Secreted proteins of wild-type Chryseobacterium nematophagum culture supernatant (rows 1–233 of 935)

Cell-free culture supernatants from overnight cultures of the soil bacterium Chryseobacterium nematophagum were filtered and their proteins precipitated to capture what the bacterium releases. Like other Bacteroidota, this species exports many proteins through the type IX secretion system (T9SS), which recognizes a conserved C-terminal target domain on its cargo. Its secreted repertoire includes Rhs repeat proteins, which form shell-like cocoons around cleavable toxin domains used against related bacteria.

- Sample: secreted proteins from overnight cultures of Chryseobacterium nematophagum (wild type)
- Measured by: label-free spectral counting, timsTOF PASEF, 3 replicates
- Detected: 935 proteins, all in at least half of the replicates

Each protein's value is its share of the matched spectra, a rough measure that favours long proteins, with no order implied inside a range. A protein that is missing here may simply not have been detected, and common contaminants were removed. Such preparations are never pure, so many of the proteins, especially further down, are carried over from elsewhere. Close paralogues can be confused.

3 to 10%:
- T9SS C-terminal target domain-containing protein (D1632_04700)
- T9SS C-terminal target domain-containing protein (D1632_04965)
- Uncharacterized protein (D1632_05035)
- DUF4377 domain-containing protein (D1632_09285)
- T9SS C-terminal target domain-containing protein (D1632_11050)

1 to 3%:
- T9SS C-terminal target domain-containing protein (D1632_00030)
- DUF4403 family protein (D1632_02545)
- DUF4843 domain-containing protein (D1632_03605)
- 1-phosphatidylinositol phosphodiesterase (D1632_04085)
- DUF4377 domain-containing protein (D1632_13640)
- RHS repeat-associated core domain-containing protein (D1632_15395)
- GEVED domain-containing protein (D1632_15945)
- T9SS C-terminal target domain-containing protein (D1632_16740)
- DUF4377 domain-containing protein (D1632_17330)
- T9SS C-terminal target domain-containing protein (D1632_17425)
- Elongation factor Tu (tuf)

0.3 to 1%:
- Acyl carrier protein (acpP)
- Type IX secretion system protein PorV domain-containing protein (D1631_08170)
- T9SS C-terminal target domain-containing protein (D1632_01235)
- MACPF domain-containing protein (D1632_02700)
- Fibrobacter succinogenes major paralogous domain-containing protein (D1632_03365)
- Alpha/beta hydrolase (D1632_03905)
- Streptolysin O (D1632_04105)
- Thiol-activated cytolysin (D1632_04110)
- T9SS C-terminal target domain-containing protein (D1632_04235)
- Zinc metalloprotease (D1632_04510)
- Uncharacterized protein (D1632_05015)
- LVIVD repeat-containing protein (D1632_05215)
- Outer membrane lipoprotein carrier protein LolA (D1632_06185)
- DUF1573 domain-containing protein (D1632_06425)
- Uncharacterized protein (D1632_06705)
- Peptidase M12A domain-containing protein (D1632_10425)
- Teneurin-like YD-shell domain-containing protein (D1632_10710)
- T9SS C-terminal target domain-containing protein (D1632_10965)
- Uncharacterized protein (D1632_11715)
- T9SS C-terminal target domain-containing protein (D1632_11970)
- T9SS C-terminal target domain-containing protein (D1632_13150)
- Uncharacterized protein (D1632_13200)
- T9SS C-terminal target domain-containing protein (D1632_13320)
- T9SS C-terminal target domain-containing protein (D1632_13480)
- T9SS C-terminal target domain-containing protein (D1632_13485)
- T9SS C-terminal target domain-containing protein (D1632_13610)
- GEVED domain-containing protein (D1632_14010)
- Uncharacterized protein (D1632_14965)
- RHS repeat protein (D1632_15390)
- Uncharacterized protein (D1632_15940)
- Uncharacterized protein (D1632_17050)
- T9SS C-terminal target domain-containing protein (D1632_17430)
- T9SS C-terminal target domain-containing protein (D1632_17435)
- T9SS C-terminal target domain-containing protein (D1632_17445)
- Tetratricopeptide repeat protein (D1632_17585)
- T9SS C-terminal target domain-containing protein (D1632_17685)
- Right-handed parallel beta-helix repeat-containing protein (D1632_18045)
- Chaperone protein DnaK (dnaK)
- Elongation factor G (fusA)

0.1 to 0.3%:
- Periplasmic beta-glucosidase (bglX)
- Superoxide dismutase family protein (D1631_03185)
- OmpH family outer membrane protein (D1631_04805)
- Thiol-activated cytolysin (D1631_06400)
- Small ribosomal subunit protein bS1 (D1631_12990)
- T9SS C-terminal target domain-containing protein (D1631_13130)
- Glycine zipper 2TM domain-containing protein (D1631_14620)
- Uncharacterized protein (D1632_00015)
- DUF6089 domain-containing protein (D1632_00630)
- T9SS C-terminal target domain-containing protein (D1632_00665)
- Aconitate hydratase A (D1632_00970)
- PorT family protein (D1632_01150)
- T9SS C-terminal target domain-containing protein (D1632_01190)
- DUF4835 family protein (D1632_01270)
- Metalloprotease (D1632_01470)
- GLPGLI family protein (D1632_01950)
- Fructose-bisphosphate aldolase (D1632_02470)
- Dipeptidyl-peptidase (D1632_02590)
- TonB-dependent receptor (D1632_03275)
- Uncharacterized protein (D1632_03385)
- RagB/SusD family nutrient uptake outer membrane protein (D1632_03600)
- Uncharacterized protein (D1632_03640)
- T9SS C-terminal target domain-containing protein (D1632_03715)
- PDZ domain-containing protein (D1632_03765)
- Thiol-activated cytolysin (D1632_04090)
- Thiol-activated cytolysin (D1632_04095)
- Streptolysin O (D1632_04100)
- OmpA family protein (D1632_04170)
- T9SS C-terminal target domain-containing protein (D1632_04245)
- DUF4890 domain-containing protein (D1632_04340)
- TlpA family protein disulfide reductase (D1632_04710)
- GEVED domain-containing protein (D1632_04955)
- Putative auto-transporter adhesin head GIN domain-containing protein (D1632_05585)
- Fibrobacter succinogenes major paralogous domain-containing protein (D1632_06130)
- Insulinase family protein (D1632_06190)
- Uncharacterized protein (D1632_06710)
- PorT family protein (D1632_06770)
- T9SS C-terminal target domain-containing protein (D1632_06785)
- Damage-inducible protein DinB (D1632_06835)
- Thiol-activated cytolysin (D1632_06860)
- Fibrobacter succinogenes major paralogous domain-containing protein (D1632_06880)
- Aminopeptidase N (D1632_07385)
- DUF255 domain-containing protein (D1632_07470)
- Gingipain domain-containing protein (D1632_07895)
- 3-phosphoglycerate dehydrogenase (D1632_09050)
- RagB/SusD family nutrient uptake outer membrane protein (D1632_09150)
- Isocitrate dehydrogenase (D1632_09180)
- Alkyl hydroperoxide reductase (D1632_09665)
- Branched-chain-amino-acid aminotransferase (D1632_09780)
- peptidylprolyl isomerase (D1632_09790)
- T9SS C-terminal target domain-containing protein (D1632_09960)
- T9SS C-terminal target domain-containing protein (D1632_11065)
- PorT family protein (D1632_11095)
- Uncharacterized protein (D1632_11755)
- T9SS C-terminal target domain-containing protein (D1632_11810)
- acetyl-CoA C-acetyltransferase (D1632_11825)
- Porin family protein (D1632_11945)
- Uncharacterized protein (D1632_12220)
- Uncharacterized protein (D1632_12555)
- Uncharacterized protein (D1632_12735)
- Gliding motility-associated C-terminal domain-containing protein (D1632_12900)
- RagB/SusD family nutrient uptake outer membrane protein (D1632_13010)
- Uncharacterized protein (D1632_13190)
- Lipoprotein (D1632_13195)
- Aminopeptidase N (D1632_13225)
- Gliding motility-associated C-terminal domain-containing protein (D1632_13400)
- T9SS C-terminal target domain-containing protein (D1632_13500)
- Fibrobacter succinogenes major paralogous domain-containing protein (D1632_14015)
- Peptidylprolyl isomerase (D1632_14250)
- M13 family peptidase (D1632_14280)
- DUF4377 domain-containing protein (D1632_14285)
- DUF3472 domain-containing protein (D1632_14290)
- M13 family peptidase (D1632_14295)
- Peptidase S8 (D1632_14605)
- T9SS C-terminal target domain-containing protein (D1632_14900)
- Insulinase family protein (D1632_15190)
- DUF4270 family protein (D1632_15710)
- Uncharacterized protein (D1632_15750)
- T9SS C-terminal target domain-containing protein (D1632_15930)
- Uncharacterized protein (D1632_15980)
- Fibrobacter succinogenes major paralogous domain-containing protein (D1632_15985)
- T9SS C-terminal target domain-containing protein (D1632_17680)
- T9SS C-terminal target domain-containing protein (D1632_17690)
- T9SS C-terminal target domain-containing protein (D1632_18005)
- Glyceraldehyde-3-phosphate dehydrogenase (gap)
- Gliding motility lipoprotein GldK (gldK)
- Gliding motility protein GldN (gldN)
- Glutamine--fructose-6-phosphate aminotransferase [isomerizing] (glmS)
- Chaperonin GroEL (groL)
- Chaperone protein HtpG (htpG)
- ornithine aminotransferase (rocD)
- Large ribosomal subunit protein bL12 (rplL)
- Phosphoserine aminotransferase (serC)
- Cell surface protein SprA (sprA)
- Succinate--CoA ligase (sucC)
- Triosephosphate isomerase (tpiA)
- Thioredoxin (trxA)
- Elongation factor Ts (tsf)

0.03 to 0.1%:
- Adenosylhomocysteinase (ahcY)
- ATP synthase subunit alpha (atpA)
- ATP synthase subunit beta (atpD)
- Outer membrane protein assembly factor BamA (bamA)
- RidA family protein (D1631_01585)
- Carbonic anhydrase (D1631_01990)
- DUF2147 domain-containing protein (D1631_06540)
- Malate dehydrogenase (D1631_07460)
- AsnC family transcriptional regulator (D1631_15395)
- DUF3467 domain-containing protein (D1631_16835)
- DUF3276 family protein (D1631_17570)
- Uncharacterized protein (D1632_00145)
- Insulinase family protein (D1632_00705)
- prolyl oligopeptidase (D1632_01215)
- 2-oxoglutarate-dependent ethylene/succinate-forming enzyme (D1632_01545)
- Tail-specific protease (D1632_02190)
- Tetratricopeptide repeat protein (D1632_02205)
- Glutamate dehydrogenase (D1632_02655)
- OsmC family peroxiredoxin (D1632_03025)
- Superoxide dismutase (D1632_03205)
- L-type lectin-like domain-containing protein (D1632_03295)
- L-type lectin-like domain-containing protein (D1632_03300)
- Gliding motility-associated C-terminal domain-containing protein (D1632_03320)
- Uncharacterized protein (D1632_03360)
- SusC/RagA family TonB-linked outer membrane protein (D1632_03595)
- LysM peptidoglycan-binding domain-containing protein (D1632_03620)
- Citrate synthase (D1632_04080)
- Class A beta-lactamase-related serine hydrolase (D1632_04135)
- Dipeptidyl carboxypeptidase (D1632_05040)
- T9SS C-terminal target domain-containing protein (D1632_05325)
- RHS repeat-associated core domain-containing protein (D1632_05400)
- TonB C-terminal domain-containing protein (D1632_05795)
- oligopeptidase A (D1632_06340)
- Cystathionine gamma-synthase (D1632_07200)
- YncE family protein (D1632_07235)
- Plasmid pRiA4b Orf3-like domain-containing protein (D1632_07360)
- MvdD family ATP-grasp ribosomal peptide maturase (D1632_07820)
- Aminopeptidase (D1632_08475)
- RHS repeat protein (D1632_08815)
- PorT family protein (D1632_08980)
- T9SS C-terminal target domain-containing protein (D1632_09290)
- Uncharacterized protein (D1632_10705)
- DUF4237 domain-containing protein (D1632_11045)
- Cysteine synthase family protein (D1632_11580)
- Dipeptidase (D1632_11860)
- Peptidase M61 (D1632_12180)
- VOC family protein (D1632_12815)
- Uncharacterized protein (D1632_12990)
- SusC/RagA family TonB-linked outer membrane protein (D1632_13015)
- Hemin-degrading factor (D1632_13115)
- Gliding motility protein (D1632_13405)
- T9SS C-terminal target domain-containing protein (D1632_13800)
- Proline-specific endopeptidase (D1632_13865)
- T9SS C-terminal target domain-containing protein (D1632_14110)
- Dipeptidyl-peptidase (D1632_14850)
- Insulinase family protein (D1632_15185)
- T9SS C-terminal target domain-containing protein (D1632_15385)
- T9SS C-terminal target domain-containing protein (D1632_15845)
- CHAP domain-containing protein (D1632_15870)
- Uncharacterized protein (D1632_15935)
- Uncharacterized protein (D1632_15990)
- Pyridoxal phosphate-dependent aminotransferase (D1632_16135)
- OmpA family protein (D1632_16265)
- SusD/RagB family nutrient-binding outer membrane lipoprotein (D1632_16905)
- NAD(P)-dependent alcohol dehydrogenase (D1632_17115)
- T9SS C-terminal target domain-containing protein (D1632_17135)
- OmpA-like domain-containing protein (D1632_17665)
- T9SS C-terminal target domain-containing protein (D1632_17980)
- DUF3324 domain-containing protein (D1632_18080)
- Enolase (eno)
- Ribosome-recycling factor (frr)
- Gliding motility lipoprotein GldJ (gldJ)
- Phosphoglucosamine mutase (glmM)
- Serine hydroxymethyltransferase (glyA)
- Translation initiation factor IF-2 (infB)
- Dihydrolipoyl dehydrogenase (lpdA)
- Nucleoside diphosphate kinase (ndk)
- Peptidase T (pepT)
- Small ribosomal subunit protein uS11 (rpsK)
- Succinate--CoA ligase (sucD)

Proteins carrying a T9SS C-terminal target domain fill much of the top of the list, together with RHS repeat proteins, cytolysins such as streptolysin O and a thiol-activated cytolysin, and two proteases. Some cytoplasmic proteins, including elongation factor Tu, DnaK and acyl carrier protein, also appear; these most likely come from cell lysis during culture rather than active secretion. Values are each protein's share of all spectra in the sample, not absolute amounts.